**Paracoccidioides brasiliensis NAD(P)H:quinone oxidoreductase, type IV (PADG_07749)**

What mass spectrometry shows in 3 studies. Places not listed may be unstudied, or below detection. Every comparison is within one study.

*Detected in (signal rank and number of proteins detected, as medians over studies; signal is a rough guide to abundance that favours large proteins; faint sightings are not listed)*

• cultured cells | #24 of 1000 (2 studies, 11 to 38)
• yeast cells | #85 of 1200 (1 study)

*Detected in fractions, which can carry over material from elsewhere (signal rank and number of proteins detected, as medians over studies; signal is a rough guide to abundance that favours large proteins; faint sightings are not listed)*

• cultured cells, extracellular vesicles | #110 of 660 (1 study)